3-Guanidinopropanoic acid

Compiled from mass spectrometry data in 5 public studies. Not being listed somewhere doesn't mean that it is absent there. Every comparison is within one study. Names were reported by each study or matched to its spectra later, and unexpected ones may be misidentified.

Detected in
- feces (Homo sapiens)  1 study
- CD4+ T cells (Mus musculus)  1 study
- skeletal muscle (Oryctolagus cuniculus)  1 study
- liver (Rattus norvegicus)  1 study
- feces (microbial community with Homo sapiens)  1 study

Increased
- in vitro differentiated CD4+ T cells from wild-type C57BL/6 mice | Th17 conditions vs no added cytokines, wild type | 2.1-fold (n=3)
- liver of male Wistar rats | 3% D-allulose diet vs control diet | 2-fold (n=6)